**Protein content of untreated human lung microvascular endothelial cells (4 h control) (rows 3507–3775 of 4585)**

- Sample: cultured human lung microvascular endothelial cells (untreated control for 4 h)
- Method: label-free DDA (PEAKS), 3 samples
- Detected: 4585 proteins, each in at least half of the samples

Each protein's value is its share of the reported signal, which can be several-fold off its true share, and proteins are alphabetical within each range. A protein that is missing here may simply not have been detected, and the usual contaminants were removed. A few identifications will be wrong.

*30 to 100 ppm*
- ABCC4
- ACO2
- ACSF3
- AFG2A
- AHCYL2
- ALG5
- ANKRD28
- APAF1
- ARAF
- ARHGAP22
- ARHGAP24
- ARHGAP31
- ARMCX1
- ARRB2
- ATAD1
- ATL2
- ATP13A3
- ATP5ME
- ATP8B1
- BCAP29
- BICD1
- BNIP1
- BRD3
- BSDC1
- CAMSAP2
- CCDC134
- CCDC86
- CCND1
- CCNH
- CDC27
- CDC42EP2
- CDK13
- CDK17
- CDK5
- CDK6
- CELF1
- CHD5
- CHMP1B
- CISD1
- CLCN7
- CLPTM1L
- CNOT11
- CNOT3
- CNPY3
- COA3
- COG1
- COG6
- COMMD2
- CPT2
- CSNK1E
- CTSS
- CTTNBP2NL
- CYP2S1
- DAD1
- DAXX
- DCAF8
- DCP1A
- DDX24
- DDX27
- DDX47
- DHX37
- DNAAF10
- DNAJB6
- DOCK1
- DRAP1
- ELMO1
- ERAL1
- ERLEC1
- EXOC6
- FAM91A1
- FAS
- FASTKD2
- FBN1
- FBXL18
- FBXW11
- FGD5
- FHL1
- FYN
- FZD6
- GALT
- GAPDHS
- GATAD2B
- GLIPR1
- GLMN
- GNAI1
- GNPDA2
- GPX7
- GUF1
- HABP4
- HK2
- HSP90B2P
- IAH1
- ISOC1
- ITGA4
- ITM2B
- KCTD5
- KIF2A
- LARP4B
- LBH
- LGALS9
- LIPG
- LPCAT4
- LPXN
- LRRC41
- LSM7
- LTBP2
- LYVE1
- LZIC
- MAPK14
- ME3
- METAP2
- MIF4GD
- MIX23
- MOCS2
- MORC3
- MRPL14
- MRPL20
- MRPL28
- MRPL40
- MRPS15
- MRPS18A
- MRPS34
- MSMO1
- MTA1
- MTFR1L
- MTMR14
- MVB12A
- NAGA
- NBN
- NCAPH
- NOTCH1
- NUBP2
- NUDT16L1
- NUDT4B
- NUP188
- OAS3
- PDE4D
- PDPK1
- PEX19
- PEX3
- PGGHG
- PIK3CA
- PIP4P1
- PLAT
- PLOD2
- POLR2H
- PPCS
- PPP3CB
- PPP4R3A
- PRAF2
- PRKAG1
- PRKD1
- PRKD3
- PRXL2B
- PSME3IP1
- PTK2B
- PURA
- PWP2
- RAB11FIP5
- RAB2B
- RABGEF1
- RAP1A
- REPS1
- RIMOC1
- RNF149
- RPL26L1
- RPL36AL
- RPRD2
- RTL8C
- SAMD9
- SAMD9L
- SDC4
- SDF2L1
- SEC14L1
- SELENOS
- SERPINE2
- SHFL
- SLC25A19
- SLC25A22
- SLC25A4
- SLC39A7
- SLC44A1
- SLMAP
- SMAD3
- SMARCE1
- SMG8
- SNAPIN
- SPATA20
- STAT5B
- STK38L
- STX2
- SULF2
- SUPV3L1
- TBC1D10B
- TECPR1
- THOC6
- THUMPD3
- TIE1
- TIMM10
- TM6SF1
- TMX2
- TNFAIP2
- TRAF2
- TRAPPC2L
- TRAPPC9
- TRIM38
- TSC22D2
- TXNIP
- UBA5
- UBE2R2
- UBQLN4
- UEVLD
- UFSP2
- USP16
- VPS37A
- VPS39
- VPS50
- WAPL
- WASH3P
- WASL
- WBP2
- WDR74
- ZC3H18

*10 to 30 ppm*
- ACBD5
- ACOT13
- BDH2
- BORCS6
- BRAT1
- C1orf50
- CAMK1
- CARD16
- CDK1
- CLPB
- DHX57
- DMAP1
- DUSP12
- EXOSC5
- FGF2
- GALNT10
- HEATR5A
- HRAS
- INTS14
- ITFG1
- KANK3
- KIF1B
- KIRREL1
- LIN7C
- MFSD1
- MICOS13
- MICU1
- NDUFA12
- NME7
- PCID2
- PDCD1LG2
- PEDS1
- PLD2
- PRPF38A
- RAB27A
- SCLY
- SDF2
- SMG9
- STRN4
- SUOX
- TDRD7
- TFPI2
- TMEM87A
- UBE2J1
- UQCRFS1P1
- YAP1